## Sus scrofa ALDH8A1 Aldehyde dehydrogenase 8 family member A1

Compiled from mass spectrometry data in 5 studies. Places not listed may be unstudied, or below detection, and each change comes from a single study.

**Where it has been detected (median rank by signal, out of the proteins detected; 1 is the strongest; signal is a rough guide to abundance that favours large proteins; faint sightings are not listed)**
• liver: rank 430 of 3700 (2 studies, 280 to 570)
• kidney: rank 430 of 3300 (1 study)

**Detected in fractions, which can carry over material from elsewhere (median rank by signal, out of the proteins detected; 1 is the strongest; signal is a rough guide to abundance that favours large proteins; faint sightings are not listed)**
• liver, microsomes: rank 140 of 1600 (1 study)
• kidney, cytosol: rank 330 of 1600 (1 study)
• liver, cytosol: rank 300 of 1300 (1 study)
• liver, microsomes: rank 480 of 1800 (1 study)